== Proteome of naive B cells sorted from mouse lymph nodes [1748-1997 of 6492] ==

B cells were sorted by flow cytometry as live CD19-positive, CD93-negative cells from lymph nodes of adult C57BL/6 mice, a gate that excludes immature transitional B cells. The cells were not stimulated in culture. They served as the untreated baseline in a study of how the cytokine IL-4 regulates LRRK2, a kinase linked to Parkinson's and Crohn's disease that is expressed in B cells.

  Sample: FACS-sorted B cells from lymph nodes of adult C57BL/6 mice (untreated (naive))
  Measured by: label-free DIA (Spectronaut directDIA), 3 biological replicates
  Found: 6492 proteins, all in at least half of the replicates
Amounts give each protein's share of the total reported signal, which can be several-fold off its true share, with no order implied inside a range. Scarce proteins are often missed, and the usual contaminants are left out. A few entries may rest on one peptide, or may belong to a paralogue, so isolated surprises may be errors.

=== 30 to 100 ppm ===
gene	description
Acox3	Peroxisomal acyl-coenzyme A oxidase 3
Acp1	Low molecular weight phosphotyrosine protein phosphatase
Actbl2	Beta-actin-like protein 2
Adnp	Activity-dependent neuroprotector homeobox protein
Adpgk	ADP-dependent glucokinase
Afg3l1	Mitochondrial inner membrane m-AAA protease component AFG3L1
Agfg1	Arf-GAP domain and FG repeat-containing protein 1
Ahcyl2	Putative adenosylhomocysteinase 3
Ak3	GTP:AMP phosphotransferase AK3, mitochondrial
Akr1b10	G5Aldo-keto reductase family 1, member B10 (aldose reductase)
Ankhd1	E9Ankyrin repeat and KH domain containing 1
Ankrd13a	Ankyrin repeat domain-containing protein 13A
Apaf1	Apoptotic protease-activating factor 1
Arl8b	ADP-ribosylation factor-like protein 8B
Ash2l	Set1/Ash2 histone methyltransferase complex subunit ASH2
Atad2b	E9ATPase family, AAA domain containing 2B
Atp5mk	ATP synthase F(0) complex subunit k, mitochondrial
Atp6v0d1	V-type proton ATPase subunit d 1
Babam2	BRISC and BRCA1-A complex member 2
Bag6	Large proline-rich protein BAG6
Banf1	Barrier-to-autointegration factor
Birc6	Dual E2 ubiquitin-conjugating enzyme/E3 ubiquitin-protein ligase BIRC6
Bles03	UPF0696 protein C11orf68 homolog
Blk	Tyrosine-protein kinase Blk
Bop1	Ribosome biogenesis protein BOP1
Brd2	Bromodomain-containing protein 2
Btaf1	E9B-TFIID TATA-box binding protein associated factor 1
Cab39	Calcium-binding protein 39
Ccdc22	Coiled-coil domain-containing protein 22
Ccdc47	PAT complex subunit CCDC47
Chd8	Chromodomain-helicase-DNA-binding protein 8
Cisd1	CDGSH iron-sulfur domain-containing protein 1
Clasp2	CLIP-associating protein 2
Clpp	ATP-dependent Clp protease proteolytic subunit, mitochondrial
Cmas	N-acylneuraminate cytidylyltransferase
Cog1	Conserved oligomeric Golgi complex subunit 1
Cops3	COP9 signalosome complex subunit 3
Cops5	COP9 signalosome complex subunit 5
Cops6	COP9 signalosome complex subunit 6
Cryl1	Lambda-crystallin homolog
Csnk2b	Casein kinase II subunit beta
Ctr9	RNA polymerase-associated protein CTR9 homolog
Ctsa	Lysosomal protective protein
Cul2	Cullin-2
Cyth1	Cytohesin-1
Dbt	Lipoamide acyltransferase component of branched-chain alpha-keto acid dehydrogenase complex, mitochondrial
Dcaf1	DDB1- and CUL4-associated factor 1
Ddi2	Protein DDI1 homolog 2
Ddx27	Probable ATP-dependent RNA helicase DDX27
Decr1	2,4-dienoyl-CoA reductase [(3E)-enoyl-CoA-producing], mitochondrial
Dera	Deoxyribose-phosphate aldolase
Dffb	DNA fragmentation factor subunit beta
Dhrs4	Dehydrogenase/reductase SDR family member 4
Dhx29	ATP-dependent RNA helicase DHX29
Dhx30	ATP-dependent RNA helicase DHX30
Dhx36	ATP-dependent DNA/RNA helicase DHX36
Dmxl1	DmX-like protein 1
Dnajb1	DnaJ homolog subfamily B member 1
Dpp9	Dipeptidyl peptidase 9
Dync1i2	Cytoplasmic dynein 1 intermediate chain 2
Ebna1bp2	Probable rRNA-processing protein EBP2
Efl1	Elongation factor-like GTPase 1
Eif4g3	Eukaryotic translation initiation factor 4 gamma 3
Emc1	ER membrane protein complex subunit 1
Eno3	Beta-enolase
Ethe1	Persulfide dioxygenase ETHE1, mitochondrial
Exosc1	Exosome complex component CSL4
Exosc9	Exosome complex component RRP45
Filip1l	Filamin A-interacting protein 1-like
Fkbp2	Peptidyl-prolyl cis-trans isomerase FKBP2
Fryl	F8FRY like transcription coactivator
Fxr1	RNA-binding protein FXR1
Galk2	N-acetylgalactosamine kinase
Ganc	Neutral alpha-glucosidase C
Ggct	Gamma-glutamylcyclotransferase
Gimap5	GTPase IMAP family member 5
Gnai3	Guanine nucleotide-binding protein G(i) subunit alpha-3
Gnl2	Nucleolar GTP-binding protein 2
Gnl3	Guanine nucleotide-binding protein-like 3
Gtf2f1	General transcription factor IIF subunit 1
Hdgfl2	Hepatoma-derived growth factor-related protein 2
Heatr5b	HEAT repeat-containing protein 5B
Hectd3	E3 ubiquitin-protein ligase HECTD3
Hibch	3-hydroxyisobutyryl-CoA hydrolase, mitochondrial
Hmgn5	High mobility group nucleosome-binding domain-containing protein 5
Hnrnph3	D3Heterogeneous nuclear ribonucleoprotein H3
Hsd17b4	Peroxisomal multifunctional enzyme type 2
Hspa14	Heat shock 70 kDa protein 14
Htt	Huntingtin
Inpp5f	Phosphatidylinositide phosphatase SAC2
Insrr	Insulin receptor-related protein
Ints4	Integrator complex subunit 4
Ints7	Integrator complex subunit 7
Irf5	Interferon regulatory factor 5
Itpa	Inosine triphosphate pyrophosphatase
Iws1	Protein IWS1 homolog
Kdm1a	Lysine-specific histone demethylase 1A
Kif2a	Kinesin-like protein KIF2A
Lap3	Cytosol aminopeptidase
Larp7	La-related protein 7
Lipe	Hormone-sensitive lipase
Lpcat1	Lysophosphatidylcholine acyltransferase 1
Lrch1	Leucine-rich repeat and calponin homology domain-containing protein 1
Lrch3	DISP complex protein LRCH3
Lsm7	U6 snRNA-associated Sm-like protein LSm7
Lypla1	Acyl-protein thioesterase 1
Map1s	Microtubule-associated protein 1S
Mbd2	Methyl-CpG-binding domain protein 2
Mdc1	Mediator of DNA damage checkpoint protein 1
Mdn1	A2Midasin
Mob4	MOB-like protein phocein
Mrpl12	Large ribosomal subunit protein bL12m
Mtor	Serine/threonine-protein kinase mTOR
Mycbp2	E3 ubiquitin-protein ligase MYCBP2
Myef2	Myelin expression factor 2
Myo5a	Unconventional myosin-Va
Myo9b	Unconventional myosin-IXb
Mzb1	Marginal zone B- and B1-cell-specific protein
Ncoa5	Nuclear receptor coactivator 5
Ndufa12	NADH dehydrogenase [ubiquinone] 1 alpha subcomplex subunit 12
Ndufa6	NADH dehydrogenase [ubiquinone] 1 alpha subcomplex subunit 6
Ndufs5	NADH dehydrogenase [ubiquinone] iron-sulfur protein 5
Ndufs7	NADH dehydrogenase [ubiquinone] iron-sulfur protein 7, mitochondrial
Nelfb	Negative elongation factor B
Nfyc	Nuclear transcription factor Y subunit gamma
Nipsnap3b	Protein NipSnap homolog 3B
Nisch	Nischarin
Nit1	Deaminated glutathione amidase
Nit2	Omega-amidase NIT2
Nop9	Nucleolar protein 9
Nr2c2	Nuclear receptor subfamily 2 group C member 2
Nrf1	Nuclear respiratory factor 1
Nt5c3a	Cytosolic 5'-nucleotidase 3A
Nt5dc1	5'-nucleotidase domain-containing protein 1
Nudt16	U8 snoRNA-decapping enzyme
Nup54	Nuclear pore complex protein Nup54
Nutf2	Nuclear transport factor 2
Ociad1	OCIA domain-containing protein 1
Ogfr	Opioid growth factor receptor
Papss1	Bifunctional 3'-phosphoadenosine 5'-phosphosulfate synthase 1
Parn	Poly(A)-specific ribonuclease PARN
Pbdc1	Protein PBDC1
Pcnt	Pericentrin
Pdap1	28 kDa heat- and acid-stable phosphoprotein
Pde12	2',5'-phosphodiesterase 12
Pdlim1	PDZ and LIM domain protein 1
Pdlim2	PDZ and LIM domain protein 2
Pdxk	Pyridoxal kinase
Pelp1	Proline-, glutamic acid- and leucine-rich protein 1
Pepd	Xaa-Pro dipeptidase
Pgm3	Phosphoacetylglucosamine mutase
Pgrmc2	Membrane-associated progesterone receptor component 2
Phpt1	14 kDa phosphohistidine phosphatase
Pik3c3	Phosphatidylinositol 3-kinase catalytic subunit type 3
Pik3cd	Phosphatidylinositol 4,5-bisphosphate 3-kinase catalytic subunit delta isoform
Pin4	Peptidyl-prolyl cis-trans isomerase NIMA-interacting 4
Pip4k2b	Phosphatidylinositol 5-phosphate 4-kinase type-2 beta
Plac8	Placenta-specific gene 8 protein
Plcl2	Inactive phospholipase C-like protein 2
Plin3	Perilipin-3
Polr2g	DNA-directed RNA polymerase II subunit RPB7
Ppp1r21	Protein phosphatase 1 regulatory subunit 21
Ppp2r5a	Serine/threonine-protein phosphatase 2A 56 kDa regulatory subunit alpha isoform
Ppp2r5d	Q7Serine/threonine-protein phosphatase 2A 56 kDa regulatory subunit
Ppp4c	Serine/threonine-protein phosphatase 4 catalytic subunit
Ppp4r3a	Serine/threonine-protein phosphatase 4 regulatory subunit 3A
Prkaa1	5'-AMP-activated protein kinase catalytic subunit alpha-1
Prmt5	Protein arginine N-methyltransferase 5
Psmb6	Proteasome subunit beta type-6
Psmd9	26S proteasome non-ATPase regulatory subunit 9
Pycr2	Pyrroline-5-carboxylate reductase 2
Rab3gap2	Rab3 GTPase-activating protein non-catalytic subunit
Rab5b	Ras-related protein Rab-5B
Rab8b	Ras-related protein Rab-8B
Rbm28	RNA-binding protein 28
Rbm6	Q5MKIAA4015 protein
Rer1	Protein RER1
Rfc3	Replication factor C subunit 3
Rftn1	Raftlin
Rfx1	MHC class II regulatory factor RFX1
Rfx5	DNA-binding protein Rfx5
Rgs14	Regulator of G-protein signaling 14
Ric8a	Chaperone Ric-8A
Rin3	Ras and Rab interactor 3
Rpl39	Large ribosomal subunit protein eL39
Rpl7l1	Large ribosomal subunit protein uL30-like 1
Rpp30	Ribonuclease P protein subunit p30
Rprd2	Regulation of nuclear pre-mRNA domain-containing protein 2
Rras	Ras-related protein R-Ras
Rsu1	Ras suppressor protein 1
Rtn4ip1	NAD(P)H oxidoreductase RTN4IP1, mitochondrial
Runx1	Runt-related transcription factor 1
Scamp3	Secretory carrier-associated membrane protein 3
Sec23ip	SEC23-interacting protein
Seh1l	Nucleoporin SEH1
Sf3b4	Splicing factor 3B subunit 4
Sirt7	NAD-dependent protein deacetylase sirtuin-7
Slc25a1	Tricarboxylate transport protein, mitochondrial
Slk	STE20-like serine/threonine-protein kinase
Smg1	Serine/threonine-protein kinase SMG1
Sp140	Q6Sp140 nuclear body protein
Srbd1	S1 RNA-binding domain-containing protein 1
Srm	Spermidine synthase
Srprb	Signal recognition particle receptor subunit beta
Supt4h1a	Transcription elongation factor SPT4-A
Surf6	Surfeit locus protein 6
Sypl1	Synaptophysin-like protein 1
Tbcd	Tubulin-specific chaperone D
Tbl1x	F-box-like/WD repeat-containing protein TBL1X
Tbl3	Transducin beta-like protein 3
Tes	Testin
Tgtp2/Tgtp1	T-cell-specific guanine nucleotide triphosphate-binding protein 2
Tia1	Cytotoxic granule associated RNA binding protein TIA1
Tiprl	TIP41-like protein
Toe1	Target of EGR1 protein 1
Tomm40	Mitochondrial import receptor subunit TOM40 homolog
Tpd52l2	Tumor protein D54
Tradd	Tumor necrosis factor receptor type 1-associated DEATH domain protein
Traf5	TNF receptor-associated factor 5
Trim34a	E3 ubiquitin-protein ligase TRIM34A
Ttpal	Alpha-tocopherol transfer protein-like
Tubg1	Tubulin gamma-1 chain
Txndc17	Thioredoxin domain-containing protein 17
Uba3	NEDD8-activating enzyme E1 catalytic subunit
Ube2t	Ubiquitin-conjugating enzyme E2 T
Ube3a	Ubiquitin-protein ligase E3A
Ufl1	E3 UFM1-protein ligase 1
Unc93b1	Protein unc-93 homolog B1
Uqcr10	Cytochrome b-c1 complex subunit 9
Usp48	Ubiquitin carboxyl-terminal hydrolase 48
Utp20	Small subunit processome component 20 homolog
Vapb	Vesicle-associated membrane protein-associated protein B
Virma	Protein virilizer homolog
Vps16	Vacuolar protein sorting-associated protein 16 homolog
Vps33a	Vacuolar protein sorting-associated protein 33A
Vps39	Vam6/Vps39-like protein
Vps52	Vacuolar protein sorting-associated protein 52 homolog
Vti1b	Vesicle transport through interaction with t-SNAREs homolog 1B
Washc2	WASH complex subunit 2
Washc4	WASH complex subunit 4
Wdr33	pre-mRNA 3' end processing protein WDR33
Wdr36	Q3WD repeat domain 36
Wdr44	WD repeat-containing protein 44
Wdr91	WD repeat-containing protein 91
Ybx3	Y-box-binding protein 3
Ykt6	Synaptobrevin homolog YKT6
Zc3h14	Zinc finger CCCH domain-containing protein 14
Zc3h18	Zinc finger CCCH domain-containing protein 18
Zc3h3	Zinc finger CCCH domain-containing protein 3
Zcchc8	Zinc finger CCHC domain-containing protein 8